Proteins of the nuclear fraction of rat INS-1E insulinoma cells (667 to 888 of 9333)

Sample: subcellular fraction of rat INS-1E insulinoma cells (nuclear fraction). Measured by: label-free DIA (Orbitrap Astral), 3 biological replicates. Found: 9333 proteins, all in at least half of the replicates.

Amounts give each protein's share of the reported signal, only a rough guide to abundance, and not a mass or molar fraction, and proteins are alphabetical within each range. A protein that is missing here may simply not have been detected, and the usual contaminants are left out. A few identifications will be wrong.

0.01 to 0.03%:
  A0ABK0M9W1, Ribosomal protein L32 like 3
  AABR07025010.1, glyceraldehyde-3-phosphate dehydrogenase (phosphorylating)
  Acad9, Complex I assembly factor ACAD9, mitochondrial
  Actr1b, Actin related protein 1B
  Ahctf1, AT hook containing transcription factor 1
  Ank2, Ankyrin 2
  Ank3, Ankyrin 3
  Anxa10, Annexin A10
  Ap1b1, AP complex subunit beta
  Aqr, RNA helicase aquarius
  Arf1, ADP-ribosylation factor 1
  Arpc1a, Actin-related protein 2/3 complex subunit 1A
  Arpc1b, Actin-related protein 2/3 complex subunit 1B
  Arvcf, ARVCF, delta catenin family member
  Atp1a3, Sodium/potassium-transporting ATPase subunit alpha
  Atp2b1, Calcium-transporting ATPase
  Atp2b2, Calcium-transporting ATPase
  Atp2b3, Calcium-transporting ATPase
  Atp5mk, ATP synthase F(0) complex subunit k, mitochondrial
  Atp6ap1, ATPase H+ transporting accessory protein 1
  Cacna2d1, Calcium voltage-gated channel auxiliary subunit alpha2delta 1
  Card19, Caspase recruitment domain-containing protein 19
  Cdc73, Parafibromin
  Cdca8, Borealin
  Cep19, Centrosomal protein of 19 kDa
  Cfap20, Cilia and flagella associated protein 20
  Champ1, Chromosome alignment-maintaining phosphoprotein 1
  Chd3, Chromodomain helicase DNA binding protein 3
  Chgb, Secretogranin-1
  Clint1, Clathrin interactor 1
  Cnot1, CCR4-NOT transcription complex, subunit 1
  Coro1a, Coronin-1A
  Coro2b, Coronin
  Cpsf2, Cleavage and polyadenylation specificity factor subunit 2
  Cs, Citrate synthase
  Cstf1, Cleavage stimulation factor subunit 1
  Cstf3, Cleavage stimulation factor subunit 3
  Ctbp2, C-terminal-binding protein 2
  Ctdspl2, CTD small phosphatase-like protein 2
  Ctsd, Cathepsin D
  Ddr1, Epithelial discoidin domain-containing receptor 1
  Ddx27, Probable ATP-dependent RNA helicase DDX27
  Ddx41, RNA helicase
  Ddx6, Probable ATP-dependent RNA helicase DDX6
  Dhx37, DEAH-box helicase 37
  Dimt1, rRNA adenine N(6)-methyltransferase
  Dnaja1, DnaJ homolog subfamily A member 1
  Dnaja3, DnaJ homolog subfamily A member 3, mitochondrial
  Dpf2, Double PHD fingers 2
  Dpysl5, Dihydropyrimidinase-related protein 5
  Edc4, Enhancer of mRNA-decapping protein 4
  Eef1b2, Elongation factor 1-beta
  Eef2, Elongation factor 2
  Enpp3, Ectonucleotide pyrophosphatase/phosphodiesterase family member 3
  Eps15l1, Epidermal growth factor receptor substrate 15-like 1
  Erp29, Endoplasmic reticulum resident protein 29
  Ewsr1, RNA-binding protein EWS
  Fam169a, Family with sequence similarity 169, member A
  Fam234a, Protein FAM234A
  Flnb, Filamin B
  Flot2, Flotillin-2
  Fyttd1, UAP56-interacting factor
  Gapdh, Glyceraldehyde-3-phosphate dehydrogenase
  Gatad2b, GATA zinc finger domain containing 2B
  Gcn1, Stalled ribosome sensor GCN1
  Gdap1l1, Ganglioside-induced differentiation-associated protein 1-like 1
  Glud1, Glutamate dehydrogenase 1, mitochondrial
  Gnas, Guanine nucleotide-binding protein G(s) subunit alpha
  Gnl3, Guanine nucleotide-binding protein-like 3
  Got2, Aspartate aminotransferase, mitochondrial
  Gpd2, Glycerol-3-phosphate dehydrogenase, mitochondrial
  H2bc18, Histone H3
  Hdlbp, Vigilin
  Hspa13, Heat shock 70 kDa protein 13
  Idh2, Isocitrate dehydrogenase [NADP], mitochondrial
  Ik, Protein Red
  Ilf3, Interleukin enhancer-binding factor 3
  Ipo7, Importin 7
  Itln1, Intelectin 1
  Kat7, Histone acetyltransferase
  Kif2a, Kinesin-like protein
  Kpna2, Importin subunit alpha
  Las1l, LAS1-like, ribosome biogenesis factor
  LOC134480898, Glyceraldehyde-3-phosphate dehydrogenase
  Map7, Microtubule-associated protein 7
  Mark2, Serine/threonine-protein kinase MARK2
  Mark4, MAP/microtubule affinity-regulating kinase 4
  Mcm2, DNA replication licensing factor MCM2
  Mcm3ap, Germinal-center associated nuclear protein
  Micu1, Calcium uptake protein 1, mitochondrial
  Micu2, Mitochondrial calcium uptake 2
  Mphosph8, M-phase phosphoprotein 8
  Mprip, Myosin phosphatase Rho-interacting protein
  Mt-cyb, Cytochrome b
  Mta3, Metastasis associated 1 family, member 3
  Mtrex, Mtr4 exosome RNA helicase
  Myl12b, Myosin regulatory light chain 12B
  Myl9, Myosin light chain 9
  Myo1b, Unconventional myosin-Ib
  Nat10, RNA cytidine acetyltransferase
  Ncbp1, Nuclear cap-binding protein subunit 1
  Ndufa2, NADH dehydrogenase [ubiquinone] 1 alpha subcomplex subunit 2
  Ndufs8, NADH dehydrogenase [ubiquinone] iron-sulfur protein 8, mitochondrial
  Nedd8, Ubiquitin-like protein NEDD8
  Nefl, Neurofilament light polypeptide
  Neu1, Sialidase-1
  Nfrkb, Nuclear factor related to kappa-B-binding protein
  Nipsnap2, Glioblastoma amplified sequence
  Nlgn2, Neuroligin-2
  Nol10, Nucleolar protein 10
  Nol6, Nucleolar protein 6
  Nop53, Ribosome biogenesis protein NOP53
  Nop56, Nucleolar protein 56
  Nop58, Nucleolar protein 58
  Nsd2, Nuclear receptor binding SET domain protein 2
  Nsmce4a, Non-structural maintenance of chromosomes element 4
  Nucb1, Nucleobindin-1
  Nucb2, Nucleobindin-2
  Nusap1, Nucleolar and spindle associated protein 1
  Orc4, Origin recognition complex subunit 4
  Pa2g4, Proliferation-associated protein 2G4
  Pacc1, Proton-activated chloride channel
  Paxbp1, PAX3 and PAX7 binding protein 1
  Pdia4, Protein disulfide-isomerase A4
  Pdp1, [Pyruvate dehydrogenase [acetyl-transferring]]-phosphatase 1, mitochondrial
  Pelp1, Proline-, glutamic acid- and leucine-rich protein 1
  Pes1, Pescadillo homolog
  Pgrmc1, Membrane-associated progesterone receptor component 1
  Phc2, Polyhomeotic homolog 2
  Phf2, Lysine-specific demethylase PHF2
  Pi4k2a, Phosphatidylinositol 4-kinase type 2-alpha
  Picalm, Phosphatidylinositol binding clathrin assembly protein
  Pls3, Plastin-3
  Pnma8b, PNMA family member 8B
  Pogz, Pogo transposable element with ZNF domain
  Por, NADPH--cytochrome P450 reductase
  Ppig, Peptidyl-prolyl cis-trans isomerase G
  Ppih, Peptidyl-prolyl cis-trans isomerase
  Ppp1cc, Serine/threonine-protein phosphatase PP1-gamma catalytic subunit
  Ppp1r12a, Protein phosphatase 1 regulatory subunit 12A
  Ppp1r8, Protein phosphatase 1, regulatory subunit 8
  Ppp2cb, Serine/threonine-protein phosphatase 2A catalytic subunit beta isoform
  Prnp, Major prion protein
  Prpf31, U4/U6 small nuclear ribonucleoprotein Prp31
  Prpf38a, Pre-mRNA-splicing factor 38B
  Prpf38b, Pre-mRNA-splicing factor 38B
  Psip1, PC4 and SFRS1-interacting protein
  Puf60, Poly(U)-binding-splicing factor PUF60
  Pycr2, Pyrroline-5-carboxylate reductase 2
  Rab35, Ras-related protein Rab-35
  Rab6a, Ras-related protein Rab-6A
  Rad21, RAD21 cohesin complex component
  Rai14, Ankycorbin
  Raver1, Ribonucleoprotein PTB-binding 1
  Rbmxl1, Rbmx like 1
  Rmdn3, Regulator of microtubule dynamics protein 3
  Rnf2, E3 ubiquitin-protein ligase RING2
  Rpp30, Ribonuclease P/MRP subunit p30
  Rprd2, Regulation of nuclear pre-mRNA domain containing 2
  Rps20, Small ribosomal subunit protein uS10
  Rps21, Small ribosomal subunit protein eS21
  Rrp1, Ribosomal RNA processing 1
  Rsrc1, Serine/Arginine-related protein 53
  Rtn3, Reticulon-3
  Sap18, Histone deacetylase complex subunit SAP18
  Sar1a, small monomeric GTPase
  Sarm1, NAD(+) hydrolase SARM1
  Sdf2, Stromal cell derived factor 2
  Sdf2l1, Stromal cell-derived factor 2-like 1
  Sec13, Protein SEC13 homolog
  Sec23b, Protein transport protein SEC23
  Sec24c, SEC24 homolog C, COPII coat complex component
  Senp1, SUMO specific peptidase 1
  Sf3a1, Splicing factor 3A subunit 1
  Sf3a2, Splicing factor 3A subunit 2
  Sf3a3, Splicing factor 3a, subunit 3
  Sf3b2, Splicing factor 3b, subunit 2
  Sf3b6, Splicing factor 3B subunit 6
  Sipa1l3, Signal-induced proliferation-associated 1 like 3
  Smarcd2, SWI/SNF-related matrix-associated actin-dependent regulator of chromatin subfamily D member 2
  Smarce1, SWI/SNF-related matrix-associated actin-dependent regulator of chromatin subfamily E member 1
  Smc3, Structural maintenance of chromosomes protein
  Smchd1, Structural maintenance of chromosomes flexible hinge domain containing 1
  Snd1, Staphylococcal nuclease domain-containing protein 1
  Sorcs2, Sortilin-related VPS10 domain containing receptor 2
  Specc1l, Cytospin-A
  Sptb, Spectrin beta chain
  Ssr3, Translocon-associated protein subunit gamma
  Ssrp1, FACT complex subunit SSRP1
  Stt3a, Dolichyl-diphosphooligosaccharide--protein glycosyltransferase subunit STT3A
  Sub1, Activated RNA polymerase II transcriptional coactivator p15
  Sun2, Sad1 and UNC84 domain containing 2
  Surf4, Surfeit locus protein 1
  Surf6, Surfeit 6
  Suz12, SUZ12 polycomb repressive complex 2 subunit
  Tcerg1, Transcription elongation regulator 1
  Terf2, Telomeric repeat-binding factor
  Tfam, Transcription factor A, mitochondrial
  Tfip11, Tuftelin-interacting protein 11
  Tfrc, Transferrin receptor protein 1
  Tial1, Nucleolysin TIAR
  Tmed2, Transmembrane emp24 domain-containing protein 2
  Tmed7, Transmembrane emp24 domain-containing protein 7
  Tmem256, Transmembrane protein 256
  Tmod3, Tropomodulin 3
  Tpm4, Tropomyosin alpha-4 chain
  Tra2a, Transformer 2 alpha
  Trpc1, Short transient receptor potential channel 1
  Ufl1, E3 UFM1-protein ligase 1
  Urb2, URB2 ribosome biogenesis homolog
  Usp36, ubiquitinyl hydrolase 1
  Utp14a, UTP14A small subunit processome component
  Utp20, UTP20 small subunit processome component
  Wdr1, WD repeat-containing protein 1
  Wdr18, WD repeat-containing protein 18
  Xrn2, 5'-3' exoribonuclease
  Ylpm1, YLP motif-containing protein 1
  Zc3h18, Zinc finger CCCH domain-containing protein 18
  Zc3h4, Zinc finger CCCH-type containing 4
  Zfp276, Zinc finger protein 276
  Zfp622, Cytoplasmic 60S subunit biogenesis factor ZNF622
  Zmynd8, Zinc finger, MYND-type containing 8